**Danio rerio Small ribosomal subunit protein uS9m (mrps9)**

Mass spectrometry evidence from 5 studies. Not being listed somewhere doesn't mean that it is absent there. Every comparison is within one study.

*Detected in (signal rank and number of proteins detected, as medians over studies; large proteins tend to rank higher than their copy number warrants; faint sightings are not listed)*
PAC2 cells: rank 2200 of 6400 (1 study)
ventricle: rank 2000 of 5000 (1 study)
embryo: rank 2600 of 7700 (1 study)
larval trunk: rank 2400 of 5700 (1 study)
atrium: rank 2500 of 5300 (1 study)
liver: rank 2800 of 5200 (1 study)

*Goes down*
zebrafish PAC2 embryonic cell line cultured cells; day 28 (late stationary phase) vs day 4 (early exponential phase): 1.8-fold (n=3)